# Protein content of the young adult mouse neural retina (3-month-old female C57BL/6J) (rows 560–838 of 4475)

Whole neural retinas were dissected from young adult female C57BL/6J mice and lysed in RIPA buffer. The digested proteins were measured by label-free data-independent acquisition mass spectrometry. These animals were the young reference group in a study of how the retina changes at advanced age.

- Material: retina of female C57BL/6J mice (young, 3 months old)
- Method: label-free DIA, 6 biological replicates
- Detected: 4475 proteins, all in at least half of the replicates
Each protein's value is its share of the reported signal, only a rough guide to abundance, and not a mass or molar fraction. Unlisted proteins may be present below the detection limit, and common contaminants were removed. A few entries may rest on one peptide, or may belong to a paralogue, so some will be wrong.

- Heterogeneous nuclear ribonucleoprotein H3 (Hnrnph3)	280 ppm
- Ceruloplasmin (Cp)	280 ppm
- Retinal rod rhodopsin-sensitive cGMP 3',5'-cyclic phosphodiesterase subunit delta (Pde6d)	280 ppm
- Galectin-related protein (Lgalsl)	280 ppm
- MICOS complex subunit Mic60 (Immt)	280 ppm
- Excitatory amino acid transporter 2 (Slc1a2)	280 ppm
- V-type proton ATPase 16 kDa proteolipid subunit c (Atp6v0c)	280 ppm
- Actin-related protein 2/3 complex subunit 4 (Arpc4)	280 ppm
- Thioredoxin-related transmembrane protein 1 (Tmx1)	280 ppm
- Proteasome subunit alpha type-3 (Psma3)	280 ppm
- LIM and SH3 domain protein 1 (Lasp1)	280 ppm
- Translationally-controlled tumor protein (Tpt1)	280 ppm
- Interleukin enhancer-binding factor 2 (Ilf2)	280 ppm
- Importin subunit beta-1 (Kpnb1)	280 ppm
- Small ribosomal subunit protein uS8 (Rps15a)	280 ppm
- Small ribosomal subunit protein uS4 (Rps9)	280 ppm
- cAMP-dependent protein kinase type II-beta regulatory subunit (Prkar2b)	280 ppm
- Protein kinase C (Prkca)	280 ppm
- Phosphoserine aminotransferase (Psat1)	280 ppm
- Chromobox protein homolog 3 (Cbx3)	280 ppm
- Secretory carrier-associated membrane protein 1 (Scamp1)	280 ppm
- DnaJ homolog subfamily C member 5 (Dnajc5)	280 ppm
- Serine/threonine-protein phosphatase 2B catalytic subunit beta isoform (Ppp3cb)	280 ppm
- Sarcoplasmic/endoplasmic reticulum calcium ATPase 2 (Atp2a2)	280 ppm
- Large ribosomal subunit protein uL24 (Rpl26)	270 ppm
- Mitochondria localized glutamic acid rich protein (Mgarp)	270 ppm
- Ubiquitin-conjugating enzyme E2 D3 (Ube2d3)	270 ppm
- AP-2 complex subunit beta (Ap2b1)	270 ppm
- Small ribosomal subunit protein eS28 (Rps28)	270 ppm
- Guanine nucleotide-binding protein G(z) subunit alpha (Gnaz)	270 ppm
- Vesicular inhibitory amino acid transporter (Slc32a1)	270 ppm
- Bleomycin hydrolase (Blmh)	270 ppm
- Succinate--CoA ligase [ADP/GDP-forming] subunit alpha, mitochondrial (Suclg1)	270 ppm
- Visinin-like protein 1 (Vsnl1)	270 ppm
- Proteasome subunit beta type-3 (Psmb3)	270 ppm
- Long-chain-fatty-acid--CoA ligase 6 (Acsl6)	270 ppm
- Myelin expression factor 2 (Myef2)	270 ppm
- Glucose-6-phosphate 1-dehydrogenase X (G6pdx)	270 ppm
- 3'(2'),5'-bisphosphate nucleotidase 1 (Bpnt1)	270 ppm
- Enoyl-CoA delta isomerase 1, mitochondrial (Eci1)	270 ppm
- Aspartyl aminopeptidase (Dnpep)	260 ppm
- Tropomyosin alpha-1 chain (Tpm1)	260 ppm
- Eukaryotic initiation factor 4A-II (Eif4a2)	260 ppm
- Histone-binding protein RBBP7 (Rbbp7)	260 ppm
- Regulator of G-protein signaling 9-binding protein (Rgs9bp)	260 ppm
- Beta-crystallin A2 (Cryba2)	260 ppm
- Glutathione S-transferase A4 (Gsta4)	260 ppm
- F-actin-capping protein subunit beta (Capzb)	260 ppm
- Synaptogyrin-3 (Syngr3)	260 ppm
- Neurocalcin-delta (Ncald)	260 ppm
- Retinol dehydrogenase 14 (Rdh14)	260 ppm
- Ras-related protein Rap-1b (Rap1b)	260 ppm
- 2-oxoglutarate dehydrogenase complex component E1 (Ogdh)	260 ppm
- Large ribosomal subunit protein uL10 (Rplp0)	260 ppm
- Hydroxyacyl-coenzyme A dehydrogenase, mitochondrial (Hadh)	260 ppm
- Guanine nucleotide-binding protein subunit beta-5 (Gnb5)	260 ppm
- Ubiquitin thioesterase OTUB1 (Otub1)	260 ppm
- Transcription factor BTF3 homolog 4 (Btf3l4)	260 ppm
- MAGUK p55 subfamily member 2 (Mpp2)	260 ppm
- Myc box-dependent-interacting protein 1 (Bin1)	260 ppm
- Large ribosomal subunit protein eL24 (Rpl24)	260 ppm
- Glial fibrillary acidic protein (Gfap)	260 ppm
- Large ribosomal subunit protein eL31 (Rpl31)	260 ppm
- NADH dehydrogenase [ubiquinone] 1 alpha subcomplex subunit 6 (Ndufa6)	260 ppm
- Acidic leucine-rich nuclear phosphoprotein 32 family member B (Anp32b)	260 ppm
- Calbindin (Calb1)	260 ppm
- Protein-L-isoaspartate O-methyltransferase (Pcmt1)	260 ppm
- Beta-centractin (Actr1b)	260 ppm
- Glutathione S-transferase Mu 5 (Gstm5)	250 ppm
- Small ribosomal subunit protein uS12 (Rps23)	250 ppm
- Alpha-soluble NSF attachment protein (Napa)	250 ppm
- Serine/arginine-rich splicing factor 5 (Srsf5)	250 ppm
- Vesicle-associated membrane protein-associated protein A (Vapa)	250 ppm
- Aldo-keto reductase family 1 member A1 (Akr1a1)	250 ppm
- Neurotrimin (Ntm)	250 ppm
- Leucine-rich repeat-containing protein 59 (Lrrc59)	250 ppm
- ATP-dependent RNA helicase DDX1 (Ddx1)	250 ppm
- Polypyrimidine tract-binding protein 2 (Ptbp2)	250 ppm
- Mannose-P-dolichol utilization defect 1 protein (Mpdu1)	250 ppm
- RNA-splicing ligase RtcB homolog (Rtcb)	250 ppm
- Band 4.1-like protein 3 (Epb41l3)	250 ppm
- Ras-related protein Rab-33B (Rab33b)	250 ppm
- Protein disulfide-isomerase A6 (Pdia6)	250 ppm
- Cytoplasmic dynein 1 light intermediate chain 1 (Dync1li1)	250 ppm
- Thioredoxin-like protein 1 (Txnl1)	250 ppm
- Glucosidase 2 subunit beta (Prkcsh)	250 ppm
- NADH dehydrogenase [ubiquinone] iron-sulfur protein 8, mitochondrial (Ndufs8)	250 ppm
- Proteasome subunit alpha type-1 (Psma1)	250 ppm
- Platelet-activating factor acetylhydrolase IB subunit alpha1 (Pafah1b3)	240 ppm
- Peptidyl-prolyl cis-trans isomerase FKBP8 (Fkbp8)	240 ppm
- 6-phosphogluconolactonase (Pgls)	240 ppm
- KH domain-containing, RNA-binding, signal transduction-associated protein 3 (Khdrbs3)	240 ppm
- cAMP-dependent protein kinase catalytic subunit alpha (Prkaca)	240 ppm
- Leukotriene A-4 hydrolase (Lta4h)	240 ppm
- Ornithine aminotransferase, mitochondrial (Oat)	240 ppm
- Microtubule-associated protein RP/EB family member 3 (Mapre3)	240 ppm
- Aldehyde dehydrogenase, mitochondrial (Aldh2)	240 ppm
- Guanylyl cyclase-activating protein 1 (Guca1a)	240 ppm
- Protein NDRG3 (Ndrg3)	240 ppm
- UMP-CMP kinase (Cmpk1)	240 ppm
- Small ribosomal subunit protein eS24 (Rps24)	240 ppm
- Sodium- and chloride-dependent glycine transporter 1 (Slc6a9)	240 ppm
- Glutathione S-transferase omega-1 (Gsto1)	240 ppm
- H1.10 linker histone (H1f10)	240 ppm
- NADH dehydrogenase [ubiquinone] 1 beta subcomplex subunit 8, mitochondrial (Ndufb8)	240 ppm
- Prosaposin receptor GPR37 (Gpr37)	240 ppm
- Small ribosomal subunit protein uS10 (Rps20)	240 ppm
- Limbic system-associated membrane protein (Lsamp)	240 ppm
- Inosine-5'-monophosphate dehydrogenase 2 (Impdh2)	240 ppm
- Succinyl-CoA:3-ketoacid coenzyme A transferase 1, mitochondrial (Oxct1)	230 ppm
- Transcription elongation factor A protein-like 5 (Tceal5)	230 ppm
- Peptidyl-prolyl cis-trans isomerase FKBP2 (Fkbp2)	230 ppm
- Vacuolar protein sorting-associated protein 35 (Vps35)	230 ppm
- V-type proton ATPase subunit C 1 (Atp6v1c1)	230 ppm
- Low molecular weight phosphotyrosine protein phosphatase (Acp1)	230 ppm
- Transcription elongation factor A protein 1 (Tcea1)	230 ppm
- Phosphoglucomutase-like protein 5 (Pgm5)	230 ppm
- Protein FAM98B (Fam98b)	230 ppm
- Proteasome subunit beta type-2 (Psmb2)	230 ppm
- Erlin-2 (Erlin2)	230 ppm
- Proteasome subunit beta type-4 (Psmb4)	230 ppm
- Obg-like ATPase 1 (Ola1)	230 ppm
- Cone-rod homeobox protein (Crx)	230 ppm
- Large ribosomal subunit protein uL14 (Rpl23)	230 ppm
- Mitogen-activated protein kinase 3 (Mapk3)	230 ppm
- NADH dehydrogenase [ubiquinone] 1 subunit C2 (Ndufc2)	230 ppm
- KH domain-containing, RNA-binding, signal transduction-associated protein 1 (Khdrbs1)	230 ppm
- Small ribosomal subunit protein eS4 (Rps4x)	230 ppm
- Small ribosomal subunit protein eS7 (Rps7)	230 ppm
- ATPase inhibitor, mitochondrial (Atp5if1)	230 ppm
- Tenascin-R (Tnr)	230 ppm
- Cytochrome c oxidase subunit 3 (mt-Co3)	230 ppm
- RNA-binding protein Musashi homolog 1 (Msi1)	230 ppm
- D-beta-hydroxybutyrate dehydrogenase, mitochondrial (Bdh1)	230 ppm
- Large ribosomal subunit protein eL21 (Rpl21)	230 ppm
- Gamma-soluble NSF attachment protein (Napg)	230 ppm
- m7GpppX diphosphatase (Dcps)	230 ppm
- Casein kinase II subunit alpha (Csnk2a1)	230 ppm
- RUN and FYVE domain containing 3 (Rufy3)	220 ppm
- Far upstream element (FUSE) binding protein 1 (Fubp1)	220 ppm
- S-phase kinase-associated protein 1 (Skp1)	220 ppm
- Tryptophan--tRNA ligase, cytoplasmic (Wars1)	220 ppm
- NADH dehydrogenase [ubiquinone] iron-sulfur protein 7, mitochondrial (Ndufs7)	220 ppm
- NADH dehydrogenase [ubiquinone] iron-sulfur protein 2, mitochondrial (Ndufs2)	220 ppm
- N-acylneuraminate cytidylyltransferase (Cmas)	220 ppm
- Adenylyl cyclase-associated protein 1 (Cap1)	220 ppm
- Histone deacetylase 1 (Hdac1)	220 ppm
- Ubiquitin carboxyl-terminal hydrolase 5 (Usp5)	220 ppm
- Fructose-bisphosphate aldolase (Aldoart1)	220 ppm
- Large ribosomal subunit protein uL3 (Rpl3)	220 ppm
- Actin-related protein 3 (Actr3)	220 ppm
- Proteasome subunit alpha type-6 (Psma6)	220 ppm
- Protein mago nashi homolog (Magoh/Magohb)	220 ppm
- Heat shock 70 kDa protein 12A (Hspa12a)	220 ppm
- MICOS complex subunit Mic26 (Apoo)	220 ppm
- Guanine nucleotide-binding protein G(s) subunit alpha isoforms short (Gnas)	220 ppm
- Heterogeneous nuclear ribonucleoprotein U-like protein 2 (Hnrnpul2)	220 ppm
- U6 snRNA-associated Sm-like protein LSm3 (Lsm3)	220 ppm
- S-adenosylhomocysteine hydrolase-like protein 1 (Ahcyl1)	220 ppm
- Glucose 1,6-bisphosphate synthase (Pgm2l1)	210 ppm
- Hippocalcin-like protein 1 (Hpcal1)	210 ppm
- Sideroflexin-5 (Sfxn5)	210 ppm
- Charged multivesicular body protein 4b (Chmp4b)	210 ppm
- 3-ketoacyl-CoA thiolase, mitochondrial (Acaa2)	210 ppm
- Isoaspartyl peptidase/L-asparaginase (Asrgl1)	210 ppm
- Large ribosomal subunit protein uL2 (Rpl8)	210 ppm
- Small ribosomal subunit protein eS27 (Rps27)	210 ppm
- Large ribosomal subunit protein uL18 (Rpl5)	210 ppm
- Serine--tRNA ligase, cytoplasmic (Sars1)	210 ppm
- Discs large MAGUK scaffold protein 4 (Dlg4)	210 ppm
- Phosphatidylinositol transfer protein alpha isoform (Pitpna)	210 ppm
- cAMP-dependent protein kinase type I-alpha regulatory subunit (Prkar1a)	210 ppm
- Methylglutaconyl-CoA hydratase, mitochondrial (Auh)	210 ppm
- Eukaryotic translation initiation factor 2 subunit 1 (Eif2s1)	210 ppm
- Large ribosomal subunit protein uL1 (Rpl10a)	210 ppm
- Haloacid dehalogenase-like hydrolase domain-containing protein 2 (Hdhd2)	210 ppm
- Peptidyl-prolyl cis-trans isomerase B (Ppib)	210 ppm
- Platelet-activating factor acetylhydrolase IB subunit beta (Pafah1b1)	210 ppm
- Histone H1.1 (H1-1)	210 ppm
- Eukaryotic translation initiation factor 5A-1 (Eif5a)	210 ppm
- Proteasome subunit beta type-1 (Psmb1)	210 ppm
- Cathepsin B (Ctsb)	210 ppm
- Septin-5 (Septin5)	210 ppm
- Regulation of nuclear pre-mRNA domain-containing protein 1B (Rprd1b)	210 ppm
- Putative RNA-binding protein Luc7-like 2 (Luc7l2)	210 ppm
- Cytochrome c oxidase subunit 7A2, mitochondrial (Cox7a2)	210 ppm
- Microtubule-associated protein 1 light chain 3 alpha (Map1lc3a)	210 ppm
- NADH dehydrogenase [ubiquinone] 1 alpha subcomplex subunit 7 (Ndufa7)	210 ppm
- Synaptojanin-1 (Synj1)	210 ppm
- Large ribosomal subunit protein eL34 (Rpl34)	210 ppm
- Fas apoptotic inhibitory molecule 1 (Faim)	210 ppm
- NADH dehydrogenase [ubiquinone] 1 beta subcomplex subunit 6 (Ndufb6)	200 ppm
- Y-box-binding protein 3 (Ybx3)	200 ppm
- Core histone macro-H2A.1 (Macroh2a1)	200 ppm
- Phospholipid transfer protein C2CD2L (C2cd2l)	200 ppm
- Dihydropyrimidinase-related protein 5 (Dpysl5)	200 ppm
- Peptidyl-prolyl cis-trans isomerase FKBP4 (Fkbp4)	200 ppm
- Enolase-phosphatase E1 (Enoph1)	200 ppm
- Matrix-remodeling-associated protein 7 (Mxra7)	200 ppm
- Ubiquitin-conjugating enzyme E2 variant 1 (Ube2v1)	200 ppm
- Electron transfer flavoprotein subunit beta (Etfb)	200 ppm
- Interphotoreceptor matrix proteoglycan 2 (Impg2)	200 ppm
- Mitochondrial import receptor subunit TOM70 (Tomm70)	200 ppm
- Pre-mRNA-processing factor 19 (Prpf19)	200 ppm
- Thioredoxin (Txn)	200 ppm
- Clathrin light chain B (Cltb)	200 ppm
- Reticulocalbin-2 (Rcn2)	200 ppm
- Inositol polyphosphate 1-phosphatase (Inpp1)	200 ppm
- Mitochondrial carrier homolog 2 (Mtch2)	200 ppm
- Guanylyl cyclase-activating protein 2 (Guca1b)	200 ppm
- Splicing factor 3B subunit 3 (Sf3b3)	200 ppm
- Potassium voltage-gated channel subfamily B member 1 (Kcnb1)	200 ppm
- Cystatin-B (Cstb)	200 ppm
- Serine/threonine-protein phosphatase PP1-beta catalytic subunit (Ppp1cb)	190 ppm
- Proteasome subunit alpha type-2 (Psma2)	190 ppm
- Microtubule-associated protein RP/EB family member 2 (Mapre2)	190 ppm
- Fascin (Fscn1)	190 ppm
- Nucleosome assembly protein 1-like 4 (Nap1l4)	190 ppm
- Protein FAM162A (Fam162a)	190 ppm
- Sideroflexin-1 (Sfxn1)	190 ppm
- Aspartyl/asparaginyl beta-hydroxylase (Asph)	190 ppm
- Disks large homolog 2 (Dlg2)	190 ppm
- Lamin-B2 (Lmnb2)	190 ppm
- Histone H1.0 (H1-0)	190 ppm
- Phosphoribosylformylglycinamidine synthase (Pfas)	190 ppm
- Ran-specific GTPase-activating protein (Ranbp1)	190 ppm
- Serine/threonine-protein phosphatase 2A activator (Ptpa)	190 ppm
- Ras-related protein Rab-18 (Rab18)	190 ppm
- Acyl-protein thioesterase 1 (Lypla1)	190 ppm
- Rap1 GTPase-GDP dissociation stimulator 1 (Rap1gds1)	190 ppm
- Diacylglycerol kinase epsilon (Dgke)	190 ppm
- Small nuclear ribonucleoprotein-associated protein B (Snrpb/Snrpn)	190 ppm
- Aspartate--tRNA ligase, cytoplasmic (Dars1)	190 ppm
- U6 snRNA-associated Sm-like protein LSm8 (Lsm8)	190 ppm
- Elongation factor 1-delta (Eef1d)	190 ppm
- Translin-associated protein X (Tsnax)	190 ppm
- Small ribosomal subunit protein uS17 (Rps11)	190 ppm
- Putative protein-lysine deacylase ABHD14B (Abhd14b)	190 ppm
- Glyoxylate reductase/hydroxypyruvate reductase (Grhpr)	190 ppm
- Histone-binding protein RBBP4 (Rbbp4)	190 ppm
- AP2-associated protein kinase 1 (Aak1)	190 ppm
- LanC-like protein 2 (Lancl2)	190 ppm
- Coronin-1C (Coro1c)	190 ppm
- Small nuclear ribonucleoprotein Sm D2 (Snrpd2)	190 ppm
- Protein phosphatase 1E (Ppm1e)	190 ppm
- COP9 signalosome complex subunit 4 (Cops4)	190 ppm
- Ras-related protein Rab-5A (Rab5a)	180 ppm
- THUMP domain-containing protein 1 (Thumpd1)	180 ppm
- Beta-crystallin B3 (Crybb3)	180 ppm
- Complexin-2 (Cplx2)	180 ppm
- Inorganic pyrophosphatase 2, mitochondrial (Ppa2)	180 ppm
- ATP-dependent RNA helicase DHX15 (Dhx15)	180 ppm
- Cell cycle and apoptosis regulator protein 2 (Ccar2)	180 ppm
- Protein PALS2 (Pals2)	180 ppm
- 14 kDa phosphohistidine phosphatase (Phpt1)	180 ppm
- High mobility group nucleosome-binding domain-containing protein 5 (Hmgn5)	180 ppm
- AP-2 complex subunit alpha-1 (Ap2a1)	180 ppm
- Serotransferrin (Tf)	180 ppm
- NADH:ubiquinone oxidoreductase core subunit V3 (Ndufv3)	180 ppm
- ADP-ribosylhydrolase ARH1 (Adprh)	180 ppm
- Renin receptor (Atp6ap2)	180 ppm
- Exportin-2 (Cse1l)	180 ppm
- Alpha-aminoadipic semialdehyde dehydrogenase (Aldh7a1)	180 ppm
- Mitochondrial pyruvate carrier 1 (Mpc1)	180 ppm
- Eukaryotic translation initiation factor 2 subunit 3, X-linked (Eif2s3x)	180 ppm
- Transgelin-3 (Tagln3)	180 ppm
- Stathmin-2 (Stmn2)	180 ppm
- Probable ATP-dependent RNA helicase DDX6 (Ddx6)	180 ppm
- ATPase GET3 (Get3)	180 ppm
- Mitochondrial pyruvate carrier 2 (Mpc2)	180 ppm
- Guanine nucleotide-binding protein G(q) subunit alpha (Gnaq)	180 ppm
- Myosin-10 (Myh10)	180 ppm
- Rho GTPase activating protein 1 (Arhgap1)	180 ppm
- Cleavage and polyadenylation specificity factor subunit 5 (Nudt21)	180 ppm
- Aflatoxin B1 aldehyde reductase member 2 (Akr7a2)	180 ppm
- Large ribosomal subunit protein eL43 (Rpl37a)	180 ppm
- Small ribosomal subunit protein eS12 (Rps12)	180 ppm
- Solute carrier family 2, facilitated glucose transporter member 3 (Slc2a3)	180 ppm
- Adaptin ear-binding coat-associated protein 1 (Necap1)	180 ppm